Title: Arabidopsis thaliana Defensin-like protein 196 (ATTI4)

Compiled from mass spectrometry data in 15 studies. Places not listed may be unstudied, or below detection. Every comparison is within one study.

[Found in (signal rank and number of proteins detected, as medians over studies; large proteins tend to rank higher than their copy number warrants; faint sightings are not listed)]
• seed  no. 1300 of 7800 (1 study)
• dry seed  no. 890 of 2800 (1 study)
• root  no. 1500 of 4800 (5 studies, 220 to 2400)
• seedling  no. 1900 of 4900 (5 studies, 790 to 3500)
• shoot  no. 2100 of 5300 (2 studies, 1400 to 2800)

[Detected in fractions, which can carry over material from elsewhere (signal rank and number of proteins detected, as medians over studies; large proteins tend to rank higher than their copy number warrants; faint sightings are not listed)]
• seedling-fungus co-culture, culture medium (Arabidopsis thaliana with Trichoderma harzianum)  no. 120 of 560 (1 study)
• hypocotyl, cytosol  no. 370 of 1700 (1 study)
• seed, monosomes  no. 1300 of 6300 (1 study)
• seed, polysomes  no. 1600 of 6400 (1 study)

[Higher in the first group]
• imbibed (48 h) vs freshly harvested seeds, polysomal fraction [seeds of Arabidopsis thaliana accession Col-0]: 8-fold (n=3)
• 150 mM NaCl for 2 days vs untreated, in Col-0 [seedlings of Arabidopsis thaliana Col-0]: 1.6-fold (n=3)
• lon1-1 mutant vs wild type Col-0 [8-day-old dark-grown seedlings of Arabidopsis thaliana]: 1.7-fold (n=3)
• carbon starvation vs control with carbon [Arabidopsis thaliana Col-0 plants]: 2.5-fold (n=4)
• carbon starvation vs control with carbon, in atg5 knockout [Arabidopsis thaliana plants]: 1.8-fold (n=4)
• carbon starvation vs control with carbon, in atg7 knockout [Arabidopsis thaliana plants]: 2.1-fold (n=4)
• carbon starvation vs control with carbon, in atg8 nine-gene mutant [Arabidopsis thaliana plants]: 1.7-fold (n=4)

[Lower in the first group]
• imbibed (48 h) vs after-ripened seeds, monosomal fraction [seeds of Arabidopsis thaliana accession Cvi-0]: 4.8-fold (n=3)
• nitrogen starvation vs control with nitrogen [Arabidopsis thaliana Col-0 plants]: 2.2-fold (n=4)
• nitrogen starvation vs control with nitrogen, in atg5 knockout [Arabidopsis thaliana plants]: 2.7-fold (n=4)
• nitrogen starvation vs control with nitrogen, in atg7 knockout [Arabidopsis thaliana plants]: 4.2-fold (n=4)
• nitrogen starvation vs control with nitrogen, in atg8 nine-gene mutant [Arabidopsis thaliana plants]: 5.1-fold (n=4)